# SLC12A6 – Solute carrier family 12 member 6, Homo sapiens

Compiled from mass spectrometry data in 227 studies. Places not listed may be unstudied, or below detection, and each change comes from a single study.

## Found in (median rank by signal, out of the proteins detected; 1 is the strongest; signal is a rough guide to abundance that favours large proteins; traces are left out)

HaCaT cells (Homo sapiens with Human alphaherpesvirus 1): no. 1300 of 5800 (1 study)
SET-2 cells: no. 1500 of 5900 (1 study)
HMy2.C1R cells: no. 2100 of 7700 (1 study)
iPSC-derived cortical neurons: no. 1600 of 4600 (1 study)
skeletal muscle fibers: no. 1200 of 2400 (1 study)
OV231 cells: no. 2100 of 7200 (1 study)
fibroblasts (Homo sapiens with Murine respirovirus): no. 2200 of 7300 (1 study)
head and neck squamous cell carcinoma tumor: no. 2500 of 9200 (1 study)
organotypic epidermis: no. 2300 of 6700 (1 study)
kidney tubulointerstitium: no. 2300 of 6800 (1 study)
UT-7 cells: no. 2200 of 5900 (1 study)
PSN1 cells: no. 2700 of 8900 (1 study)
T2 cells: no. 2100 of 4700 (1 study)
KBM-7 cells: no. 2700 of 7500 (1 study)
NALM-6 cells: no. 2800 of 8100 (1 study)
fibroblasts: no. 2700 of 7000 (2 studies, 2100 to 3200)
kidney: no. 2600 of 6400 (1 study)
peripheral blood leukemia cells: no. 2400 of 5800 (1 study)
Ishikawa cells: no. 2700 of 6800 (1 study)
esophagus: no. 2100 of 3900 (2 studies, 1200 to 2900)
HFFF-TERT fibroblasts (Homo sapiens with human cytomegalovirus): no. 2900 of 7300 (1 study)
HFFF2 cells: no. 2700 of 6700 (1 study)
proximal tubular epithelial cells: no. 2700 of 6400 (1 study)
craniopharyngioma: no. 2500 of 5300 (1 study)
valve interstitial cells: no. 3000 of 7600 (1 study)
kidney cortex: no. 2700 of 6200 (1 study)
UM-UC-3 cells: no. 2500 of 5200 (1 study)
iPSC-derived macrophages: no. 2200 of 4100 (2 studies, 1900 to 2600)
naive pluripotent stem cells: no. 2300 of 4300 (1 study)
blood neutrophils: no. 2200 of 3800 (9 studies, middle half 1700 to 2400)
BJ-5ta cells: no. 2900 of 6400 (1 study)
HaCaT cells: no. 3000 of 7100 (4 studies, 1300 to 5300)
prefrontal cortex: no. 3400 of 8500 (1 study)
monocyte-derived macrophages: no. 2800 of 5800 (4 studies, 1700 to 3500)
neutrophils: no. 2400 of 4100 (2 studies, 2100 to 2700)
iPSC-derived microglia: no. 3100 of 6700 (2 studies, 2500 to 3600)
vertebra bone marrow: no. 2800 of 5400 (1 study)
HFFF-TERT fibroblasts (Homo sapiens with Human betaherpesvirus 5): no. 3200 of 7000 (2 studies, 2300 to 4100)
blood: no. 2200 of 3400 (1 study)
urothelial tumor cells: no. 2300 of 3700 (1 study)
D283 Med cells: no. 3800 of 9600 (1 study)
HFFF-TERT fibroblasts (Homo sapiens with Vaccinia virus): no. 3300 of 6900 (2 studies, 2800 to 3700)
K562 cells: no. 3500 of 7500 (6 studies, 1400 to 4300)
temporal cortex: no. 2900 of 5300 (1 study)
THP-1 macrophages: no. 3000 of 5600 (4 studies, 2100 to 3200)
HFFF2 cells (Homo sapiens with Human betaherpesvirus 5): no. 3300 of 6800 (1 study)
COR-L24 cells: no. 3700 of 8500 (1 study)
THP-1 macrophages (Homo sapiens with Vaccinia virus): no. 3500 of 7200 (1 study)
N/TERT-1 keratinocytes: no. 3400 of 6900 (1 study)
fibroblasts (Homo sapiens with Human betaherpesvirus 5): no. 3400 of 6900 (1 study)
peripheral blood mononuclear cells: no. 3200 of 5900 (3 studies, 2400 to 3300)
Hs 578T cells: no. 3200 of 5800 (1 study)
HFFF-TERT fibroblasts: no. 3500 of 6900 (2 studies, 3000 to 4000)
bronchoalveolar lavage fluid: no. 2900 of 4600 (1 study)
SD-1 cells: no. 3200 of 5700 (1 study)
HEK293 cells: no. 4000 of 8700 (5 studies, 3500 to 6100)
MM.1S cells: no. 3600 of 6800 (5 studies, 2200 to 4700)
pelvis: no. 3200 of 5400 (1 study)
fibroblasts (Homo sapiens with human cytomegalovirus): no. 3600 of 6600 (1 study)
mesenchymal stem cells: no. 3700 of 6900 (2 studies, 3100 to 4200)
urothelial cells: no. 3900 of 7500 (1 study)
mesangial cells: no. 3700 of 6800 (1 study)
MEG-01 cells: no. 3900 of 7300 (2 studies, 3600 to 4200)
iPSC-derived dopaminergic neurons: no. 4300 of 8800 (1 study)
CD4+ T cells: no. 4000 of 7700 (2 studies, 3400 to 4700)
CD34+ hematopoietic stem/progenitor cells: no. 3800 of 7000 (1 study)
DU145 cells: no. 3600 of 6200 (2 studies, 3400 to 3800)
Flp-In T-REx 293 cells: no. 4200 of 8300 (1 study)
A431 cells: no. 3100 of 4400 (1 study)
urothelial cells (Homo sapiens with BK polyomavirus): no. 4000 of 7500 (1 study)
astrocytes (Homo sapiens with Severe acute respiratory syndrome coronavirus 2): no. 3500 of 5600 (1 study)
microglia: no. 4000 of 7200 (1 study)
sperm: no. 3300 of 5000 (3 studies, 3300 to 3500)
MCF10A cells: no. 3800 of 6300 (1 study)
white matter: no. 4000 of 6900 (1 study)
SU.86.86 cells: no. 4300 of 7900 (1 study)
A549 cells: no. 4000 of 6700 (2 studies, 3100 to 4900)
MAST109 cells: no. 4600 of 8700 (1 study)
naive T cells: no. 3600 of 5400 (1 study)
cultured adipocytes: no. 3800 of 6000 (1 study)
MDA-MB-231 cells: no. 4800 of 9500 (2 studies, 3800 to 5900)
KCNR cells: no. 4700 of 8700 (1 study)
hippocampal graft (Homo sapiens with Mus musculus): no. 4400 of 7600 (1 study)
skin organoid epidermis: no. 4200 of 7100 (1 study)
astrocytes (Homo sapiens with Human immunodeficiency virus 1 with Severe acute respiratory syndrome coronavirus 2): no. 3700 of 5600 (1 study)
H441 cells: no. 4400 of 7600 (3 studies, 2100 to 5000)
induced neurons: no. 4400 of 7600 (3 studies, 3500 to 5200)
HCT116 cells: no. 4300 of 7300 (4 studies, 3900 to 5000)
HAP1 cells: no. 4700 of 8300 (2 studies, 3900 to 5400)
THP-1 cells: no. 4000 of 6000 (1 study)
SH-SY5Y cells: no. 4800 of 8700 (3 studies, 4700 to 4900)
KYSE-270 cells: no. 4700 of 8300 (1 study)
TT cells: no. 4700 of 8100 (1 study)
MV4-11 cells: no. 4500 of 7000 (2 studies, 4200 to 4800)
OCI-AML2 cells: no. 4200 of 6100 (1 study)
pancreatic tumor: no. 4700 of 7600 (1 study)
dermal microvascular endothelial cells: no. 4300 of 6500 (1 study)
Ewing sarcoma cells: no. 4700 of 7300 (1 study)
hepatic stellate cells: no. 4400 of 6400 (1 study)
HepG2 cells: no. 4700 of 7500 (6 studies, 3200 to 6000)
OVCAR-3 cells: no. 4700 of 7300 (1 study)
HEK293T cells: no. 4800 of 7700 (4 studies, 3200 to 5500)
PEO1 cells: no. 4400 of 6300 (1 study)
Ramos cells: no. 4600 of 6800 (1 study)
Mast97 cells: no. 5200 of 8700 (1 study)
induced pluripotent stem cells: no. 4900 of 7800 (4 studies, 4200 to 6600)
cardiac organoids: no. 4600 of 6600 (1 study)
OECM-1 cells: no. 4600 of 6700 (1 study)
LS180 cells: no. 6000 of 11000 (1 study)
T-REx-293 cells: no. 5500 of 8900 (1 study)
Merkel cell carcinoma xenograft tumor (Homo sapiens with Mus musculus): no. 6000 of 11000 (1 study)
VCaP cells: no. 4900 of 7100 (1 study)
SW480 cells: no. 5300 of 7900 (1 study)
SW620 cells: no. 5300 of 7900 (1 study)
renal proximal tubular epithelial cells: no. 5200 of 7500 (1 study)
cerebral organoids: no. 5300 of 7800 (1 study)
MCF7 cells: no. 5600 of 8600 (1 study)
PC-3 cells: no. 5200 of 7500 (1 study)
iPSC-derived neural cells: no. 5600 of 8300 (1 study)
kidney tubular epithelial cells: no. 6100 of 9200 (1 study)
embryoid bodies: no. 6500 of 9500 (1 study)
Huh7 cells: no. 7200 of 11000 (1 study)
SK-MEL-28 cells: no. 7300 of 11000 (1 study)
MDA-MB-468 cells: no. 7500 of 11000 (1 study)

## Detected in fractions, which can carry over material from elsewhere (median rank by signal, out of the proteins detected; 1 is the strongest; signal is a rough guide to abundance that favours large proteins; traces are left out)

B cells, cell surface (Homo sapiens with Human gammaherpesvirus 4): no. 10 of 410 (1 study)
plasma cells, cell surface: no. 53 of 3500 (1 study)
B cells, cell surface: no. 18 of 380 (1 study)
HaCaT cells, cell surface: no. 34 of 1100 (1 study)
ARH-77 cells, cell surface: no. 78 of 2500 (1 study)
EBV B lymphoblastoid cells, cell surface: no. 130 of 2700 (1 study)
HFFF-TERT fibroblasts, cell surface: no. 110 of 1900 (2 studies, 94 to 140)
monocytes, cell surface: no. 71 of 500 (1 study)
CD14+ monocytes, cell surface: no. 92 of 500 (1 study)
B-ALL cell lines, cell surface: no. 120 of 750 (1 study)
HF-TERT fibroblasts, cell surface (Homo sapiens with human cytomegalovirus): no. 250 of 1700 (1 study)
SUP-B15 cells, cell surface: no. 300 of 2300 (1 study)
T128 cells, cell surface: no. 350 of 2800 (1 study)
BEL-1 cells, cell surface: no. 330 of 2300 (1 study)
SEM cells, cell surface: no. 370 of 2400 (1 study)
TOM-1 cells, cell surface: no. 360 of 2300 (1 study)
PANC-1 cells, cell surface: no. 300 of 1400 (1 study)
REH cells, cell surface: no. 380 of 2300 (1 study)
KOPN-8 cells, cell surface: no. 390 of 2100 (1 study)
RS4;11 cells, cell surface: no. 470 of 2600 (1 study)
BV-173 cells, cell surface: no. 520 of 2500 (1 study)
MM.1S cells, cell surface: no. 580 of 2900 (1 study)
HEK293T cells, REEP5-positive ER membrane vesicles: no. 790 of 3700 (1 study)
fibroblasts, organelles: no. 1100 of 6700 (1 study)
fibroblasts, organelles (Homo sapiens with Murine respirovirus): no. 1200 of 6700 (1 study)
HEK293T cells, microsomes: no. 1400 of 5600 (1 study)

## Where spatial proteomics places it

plasma membrane: THP-1 cells, iNeurons
lysosome (UniProt gives cell membrane and basolateral cell membrane): HFFF2 cells
endoplasmic reticulum, including peroxisome (UniProt gives cell membrane and basolateral cell membrane): HCC827 cells

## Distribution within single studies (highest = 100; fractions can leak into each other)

upper aerodigestive tract cancer cell lines 100, esophagus cancer cell lines 55, thyroid cancer cells 55, central nervous system cancer cell lines 53, down to autonomic ganglia cancer cell lines 23
HCC70 cells 100, HCC1937 cells 58, HCC1954 cells 52, MCF7 cells 33, down to SK-BR-3 cells 21
SUM149PT cells 100, BT-20 cells 82, T47D cells 75, MDA-MB-157 cells 73, down to CAL-51 cells 35
EBV B lymphoblastoid cells cell surface 100, SUP-B15 cells cell surface 37, TOM-1 cells cell surface 35, BEL-1 cells cell surface 27, down to BV-173 cells cell surface 16
SET-2 cells 100, UT-7 cells 51, SD-1 cells 23, OCI-AML2 cells 12, down to EOL-1 cells 1
MOLT-16 cells 100, MOLT-17 cells 20, ALL-SIL cells 19, CCRF-HSB-2 cells 19, down to MOLT-3 cells 3
COR-L24 cells 100, SU.86.86 cells 59, TT cells 48, KYSE-270 cells 42
CAL-33 cells 100, HEK293T cells 21, Jurkat cells 9, SK-N-AS cells 5
MOLM-16 cells 100, NOMO-1 cells 32, K562 cells 21
fractions of HEK293T cells: REEP5-positive ER membrane vesicles 100, microsomes 38, whole 13
fractions of HEK293T cells: SEC61b-positive ER membrane vesicles 100, microsomes 88, whole 28

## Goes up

human ASC/TERT1 adipose-derived mesenchymal stem cells carrying an empty vector | osteogenic induction for 14 days vs growth medium (day 0), mock control cells | quantified only in mock day 14 (n=3)
chromatin fraction of human BLaER1 cells | 24 h after induction vs uninduced, both DMSO vehicle | 2.6× (n=3)
primary normal human bronchial epithelial cells (NHBE) grown in culture | DZNep vs vehicle, SARS-CoV infected | 1.5× (n=6)
10-week cortical organoids differentiated from human induced pluripotent stem cells vs human induced pluripotent stem cells (UCLiOO017-A-1 line) | cortical organoids (BrainPhys medium) vs undifferentiated iPSCs | quantified only in BrainPhys organoid (n=3)
cultured human cells | STM METTL3 inhibitor vs DMSO | 1.5× (n=4)
extracellular matrix purified from cultured human dermal fibroblasts with inducible shRNA, treated with sorbitol | doxycycline-induced anti-PRSS35 shRNA vs anti-PRSS35 shRNA without doxycycline (DMSO) | 3.4× (n=3)
human EW-3 Ewing sarcoma cells with doxycycline-inducible EWSR1-ERG shRNA | doxycycline-induced EWSR1-ERG knockdown vs untreated | 1.8× (n=3)
human HEK293T cells | chronic heat stress 39 °C for 4 days vs 37 °C, wild type | 1.6× (n=3)
human HEK293T cells | chronic heat stress 39 °C for 4 days vs 37 °C, Hsp90α knockout | 2.4× (n=3)
human HEK293T cells | chronic heat stress 39 °C for 4 days vs 37 °C, Hsp90β knockout | 1.9× (n=3)
lysosomes purified from human HEK293T cells | LYSET knockout vs wild type | 2.4× (n=3)
human HFFF-TERT fibroblasts | MG132 (from 2 h after infection) vs no MG132, in vaccinia virus infection at 12 h | 1.4× (n=3)
human Hs578T breast cancer cells | CD44 siRNA knockdown vs control | 1.4× (n=3)
human HT29 colorectal cancer cells | PHD2 and GSTP1 double knockout vs control | 2× (n=3)
proliferative early-passage human IMR90 lung fibroblasts | Inflachromene (5 days) vs untreated | 1.7× (n=3)
human hiPSC-derived Ngn2-induced neurons vs human hiPSCs | Ngn2-induced neurons (18 days) vs hiPSCs | 3.7× (n=2)
H9 human embryonic stem cells differentiating into induced neurons by NGN2 induction | day 2 vs day 0 of neuronal differentiation | 1.6× (n=2)
H9 human embryonic stem cells differentiating into induced neurons by NGN2 induction | day 4 vs day 0 of neuronal differentiation | 1.9× (n=2)
H9 human embryonic stem cells differentiating into induced neurons by NGN2 induction | day 6 vs day 0 of neuronal differentiation | 1.7× (n=2)
H9 human embryonic stem cells differentiating into induced neurons by NGN2 induction | day 8 vs day 0 of neuronal differentiation | 1.9× (n=2); this study has 2 more such comparisons
human iPSC-derived cells carrying doxycycline-inducible NGN2, cultured feeder-free | day 14 of neuronal induction vs undifferentiated iPSCs | 1.6× (n=3)
human induced pluripotent stem cells differentiated into keratinocytes in culture | passage 0 vs day 17 of differentiation | 1.6× (n=5)
human KOLF2.1J iPSCs differentiated into neurons in culture | day 7 of neuronal differentiation vs undifferentiated iPSCs | 1.8× (n=5)
human KOLF2.1J iPSCs differentiated into neurons in culture | day 10 of neuronal differentiation vs undifferentiated iPSCs | 1.7× (n=5)
human KOLF2.1J iPSCs differentiated into neurons in culture | day 14 of neuronal differentiation vs undifferentiated iPSCs | 2.5× (n=5)
human KOLF2.1J iPSCs differentiated into neurons in culture | day 21 of neuronal differentiation vs undifferentiated iPSCs | 2.1× (n=5)
human KOLF2.1J iPSCs differentiated into neurons in culture | day 28 of neuronal differentiation vs undifferentiated iPSCs | 1.9× (n=5)
human Ff-I01 iPSCs differentiated into hepatocyte-like cells in 2D culture | day 13 of differentiation vs day 0 iPSCs | 3.3× (n=3)
human Ff-I01 iPSCs differentiated into hepatocyte-like cells in 2D culture | day 17 of differentiation vs day 0 iPSCs | 3.3× (n=2)
lysosomes isolated by Lyso-IP from human K562 CRISPRi cells (total lysosomal extract) | ATP6V1E1 knockdown vs non-targeting control | 1.7× (n=3)
human LM3 hepatocellular carcinoma cells | MALAT1 knockdown vs negative control | quantified only in MALAT1 knockdown (n=3)
human LNCaP cells | compound T (48 h) vs DMSO | 1.6× (n=3)
human LUHMES cells differentiated towards neurons in culture | day 15 of differentiation vs day 0, wild type | 3.1× (n=3)
human MDA-MB-231 breast cancer cells | palbociclib (7 days) vs DMSO, in serum-containing medium | 1.7× (n=2)
human MDA-MB-231 triple-negative breast cancer cells | TR-57 (150 nM, 48 h) vs DMSO vehicle | 1.9× (n=11)
human PANC-1 pancreatic cancer cells | RMC-7977 (168 h) vs DMSO | 1.7× (n=3)
human PaTu-8902 pancreatic cancer cells | 500 nM brequinar (7 days) vs DMSO | 1.3× (n=3)
human PaTu-8902 pancreatic cancer cells | 5 uM brequinar (7 days) vs DMSO | 1.4× (n=3)
human PC3 cells | compound T (48 h) vs DMSO | 1.8× (n=3)
human SEM B-cell acute lymphoblastic leukemia cells carrying an auxin-inducible degron on CTCF | CTCF degradation by IAA (48 h) vs untreated | 1.3× (n=3)
in vitro differentiated human SGBS adipocytes | 10 µM TBBPA vs DMSO (8 days) | 1.7× (n=4)
human SH-SY5Y neuroblastoma cells | differentiation for 10 days vs undifferentiated, wild type | 1.5× (n=3)
PMA-differentiated human THP-1 macrophages vs human THP-1 cells | PMA-differentiated M0 macrophages vs undifferentiated THP-1 monocytes | 3× (n=3)
human naive pluripotent stem cells differentiated in 2D culture toward trophectoderm | 2% DMSO vs N2B27 medium without DMSO | 2.1×
human U1 promonocytic cells latently infected with HIV-1 | prostratin vs untreated | 2.8× (n=3)
human U1 promonocytic cells latently infected with HIV-1 | DON plus prostratin vs untreated | 1.6× (n=3)
human U937 promonocytic cells | prostratin vs untreated | 1.6× (n=3)
human U937 promonocytic cells | DON plus prostratin vs untreated | 1.5× (n=3)

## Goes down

human 22Rv1 prostate cancer cells vs human RWPE-1 benign prostate epithelial cells | 22Rv1 prostate cancer cells vs benign RWPE-1 cells, both in MEM | 2.6× (n=3)
primary B cells isolated from human peripheral blood and cultured | EBV infection (7 days) vs uninfected | 1.3× (n=3)
cell surface-enriched proteins from primary human CD14+ monocytes cultured overnight | IFNα2a vs untreated | 1.4× (n=5)
human H9 embryonic stem cell-derived induced neurons at day 12 of differentiation | FAM134C-GFP rescue vs double knockout without rescue | 1.3× (n=3)
human induced pluripotent stem cells 201B7 vs human dermal fibroblasts HDF1388 in culture | iPSC 201B7 vs parental dermal fibroblasts | 1.8× (n=3)
human induced pluripotent stem cells differentiated into keratinocytes in culture | day 17 of differentiation vs day 0 | 1.9× (n=5)
human K562 chronic myeloid leukemia cells and their imatinib-resistant derivative ImR | imatinib-resistant ImR vs parental K562, both drug-free | 1.4× (n=4)
human LNCaP prostate cancer cells vs human RWPE-1 benign prostate epithelial cells | LNCaP prostate cancer cells vs benign RWPE-1 cells, both in MEM | 3.4× (n=3)
human PC3 prostate cancer cells vs human RWPE-1 benign prostate epithelial cells | PC3 prostate cancer cells vs benign RWPE-1 cells, both in MEM | 2.2× (n=3)
human RWPE-1 benign prostate epithelial cells | KSFM vs MEM culture medium in RWPE-1 cells | 1.9× (n=3)
primary human umbilical vein endothelial cells (HUVEC) | 1 mM glyoxal (48 h) vs untreated | 3× (n=4)

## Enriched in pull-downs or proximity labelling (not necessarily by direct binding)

streptavidin pull-downs of surface proximity-biotinylated proteins from human BLM melanoma cells | anti-PD-L1 proximity biotinylation pull-down vs IgG1 isotype control | 2.9× (n=3)
anti-FLAG pull-downs from human HEK293 cells | FLAG-ACAD11 pull-down vs empty vector control pull-down | 20× (n=5)
BirA*-FLAG bait BioID streptavidin pull-downs from human Flp-In T-REx 293 cells | Kir2.1 Δ314-315 mutant BioID vs transmembrane control BioID | quantified only in Kir2.1 mutant (n=3)
Strep-Tactin pull-downs from human HEK293 cells with doxycycline-induced tagged protein expression | SLC12A6 pull-down vs GFP-SH control pull-down | quantified only in SLC12A6 bait (n=2)
streptavidin pull-downs of miniTurbo proximity labelling in human Flp-In T-REx 293 cells | LYN-miniTurbo pull-down vs GFP-miniTurbo, both DMSO | 6.6× (n=3)
cell surface of human 293T cells | biotinylated glycoproteins vs non-biotinylated background, parental cells | 77× (n=4)
cell surface of human 293T cells | biotinylated glycoproteins vs non-biotinylated background, TECPR2 mutant cells | 44× (n=4)
streptavidin pull-downs from human HEK293T cells | miniTurbo-CSNK1G3 (30 min biotin) vs miniTurbo-V5 alone (60 min biotin) | quantified only in CK1γ3 bait (n=3)
anti-FLAG pull-downs from human HEK293T cells | FLAG-USP19 pull-down vs FLAG-MXRA8 pull-down | 2.7× (n=4)
APEX2 proximity-labelling streptavidin pull-downs from human U2OS Flp-In T-REx cells expressing mitochondria-anchored FRB-FIS1 | APEX2-ULK1 wild type vs APEX2 alone, both tethered to mitochondria | quantified only in ULK1 wild-type (n=3)

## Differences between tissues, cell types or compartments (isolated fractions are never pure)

extracellular vesicles isolated by density gradient from postmortem brain tissue of individuals with Alzheimer's disease | density fraction 4 (endo-lysosomal-enriched EVs) vs fraction 1 (plasma membrane-enriched EVs) | 1.8× higher (n=8)
Homo sapiens CD4+ T cells | membrane/organelle fraction vs cytosol, resting cells | 3.5× higher (n=3)
human HEK293T cells expressing cleavable epitope-tagged REEP5 | microsomes vs cell lysate | 2.8× higher (n=3)
human HEK293T cells expressing cleavable epitope-tagged SEC61b | microsomes vs cell lysate | 3× higher (n=3)
Homo sapiens cell surface | RS4;11 B-ALL cells vs EBV B lymphoblastoid cells | 5× lower (n=3)

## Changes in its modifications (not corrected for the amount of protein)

S1029 phosphorylation (Q9UHW9): human BL-2 Burkitt lymphoma cells | 30 min anti-IgM stimulation vs unstimulated, both with DMSO solvent | 2.1× higher (n=2)
S1029 phosphorylation (Q9UHW9): human HCT116 cells | Salmonella infection (30 min) vs uninfected | 1.9× higher (n=3)
S1029 phosphorylation (Q9UHW9): human OVCAR5 ovarian cancer cells | cisplatin for 24 h vs untreated, V5 control cells | 2× higher (n=4)
S1029 phosphorylation (Q9UHW9): human OVCAR5 ovarian cancer cells | cisplatin for 24 h vs untreated, V5-CT45 cells | 2.6× higher (n=4)
S1029 phosphorylation (Q9UHW9): human PANC-1 pancreatic carcinoma cells | vvDD-IL2 vaccinia virus infection vs mock | 1.5× higher (n=4)
S1029 phosphorylation (Q9UHW9): human RPE-1 retinal pigment epithelial cells | DYRK1A(WT)-SFB overexpression vs parental | 1.7× higher (n=4)
S1029 phosphorylation (Q9UHW9): human RPE-1 retinal pigment epithelial cells | kinase-dead DYRK1A(K188R)-SFB vs wild-type DYRK1A-SFB overexpression | 1.5× lower (n=4)
S1029 and/or S1032 phosphorylation (Q9UHW9): human iPSC-derived alveolar epithelial type 2 cells carrying doxycycline-inducible KRAS G12D | doxycycline-induced KRAS G12D vs vehicle | 1.3× higher (n=4)
S1029 and/or S1032 phosphorylation (Q9UHW9): human retinal pigment epithelial cells | USP7 inhibitor (4 h) vs untreated | 1.6× higher (n=2)
S1032 phosphorylation (Q9UHW9): human 5637 bladder cancer cells | hypoxia and glucose deprivation vs normoxia and glucose-replete | 1.6× higher (n=3)
S1032 phosphorylation (Q9UHW9): human liver cancer cells | PIM3 overexpression vs control | 2.4× lower (n=3)
S1032 phosphorylation (Q9UHW9): human RC-K8 lymphoma cell clones | ZNF217 knockout vs wild type | 1.8× higher (n=4)
S1032 phosphorylation (Q9UHW9): human RPE-1 retinal pigment epithelial cells | DYRK1A(WT)-SFB overexpression vs parental | 1.7× higher (n=4)
S1032 phosphorylation (Q9UHW9): human RPE-1 retinal pigment epithelial cells | kinase-dead DYRK1A(K188R)-SFB vs wild-type DYRK1A-SFB overexpression | 1.7× lower (n=4)
S1064 phosphorylation (Q9UHW9): human MCF7 breast cancer cells | long-term estrogen-deprived (LTED) vs parental, both serum-starved and unstimulated | 4.5× higher (n=3)
S1064 phosphorylation (Q9UHW9): human ML-1 cells | 10% serum (10 min) vs untreated | 2× lower (n=4)
S148 phosphorylation (Q9UHW9): human RPE1 epithelial cells | DYRK1B-SFB overexpression (doxycycline, 36 h) vs DYRK1B control line | 1.6× lower (n=2)
S32 phosphorylation (Q9UHW9): human primary CD8+ T cells | prostaglandin E2 vs untreated | 4.2× higher (n=5)
S32 phosphorylation (Q9UHW9): human MIA PaCa-2 pancreatic cancer cells | MRTX1257 (24 h) vs DMSO | 1.5× higher (n=4)
S32 phosphorylation (Q9UHW9): human pluripotent stem cells differentiating into cerebral organoids | 4 days vs 0 min of differentiation | 1.7× higher (n=4)
S32 phosphorylation (Q9UHW9): human pluripotent stem cells differentiating into cerebral organoids | 8 days vs 0 min of differentiation | 1.8× higher (n=4)
S50 phosphorylation (Q9UHW9): human HaCaT cells | 10% serum (10 min) vs untreated | 9× lower (n=4)
S96 phosphorylation (Q9UHW9): human ML-1 cells | 10% serum (10 min) vs untreated | 7.8× higher (n=4)
T1028 phosphorylation (Q9UHW9): washed blood platelets from healthy adult volunteers | CRP-XL (10 µg/ml, 5 min) vs resting | 2.7× lower (n=5)
T1048 phosphorylation (Q9UHW9): human BL-2 Burkitt lymphoma cells | 30 min anti-IgM stimulation vs unstimulated, both with DMSO solvent | 1.8× lower (n=2)
T1048 phosphorylation (Q9UHW9): human OE19 oesophageal adenocarcinoma cells | lapatinib (24 h) vs DMSO | 1.9× higher (n=3)
T142 phosphorylation (Q9UHW9): human HaCaT cells | 10% serum (10 min) vs untreated | 4× higher (n=4)
T31 phosphorylation (Q9UHW9): washed blood platelets from healthy adult volunteers | CRP-XL (10 µg/ml, 5 min) vs resting | 1.3× lower (n=5)